## Vitis vinifera VIT_09s0002g08670, acetylornithine transaminase

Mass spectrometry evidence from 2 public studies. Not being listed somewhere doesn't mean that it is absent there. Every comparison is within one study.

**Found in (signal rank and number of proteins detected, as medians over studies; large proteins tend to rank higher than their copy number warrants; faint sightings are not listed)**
leaf (Vitis vinifera with Grapevine red blotch virus) — no. 820 of 3000 (1 study)
leaf — no. 840 of 2900 (1 study)
young leaf (Vitis vinifera with Grapevine red blotch virus) — no. 1100 of 2400 (1 study)
leaf petiole — no. 1400 of 3900 (1 study)
leaf petiole (Vitis vinifera with Grapevine red blotch virus) — no. 1400 of 4000 (1 study)
young leaf — no. 1100 of 2400 (1 study)

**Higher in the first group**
post-veraison vs pre-veraison [berry mesocarp of Niagara Rosada grapevine]: 2.6x (n=3)
post-veraison vs veraison [berry mesocarp of Niagara Rosada grapevine]: 2.3x (n=3)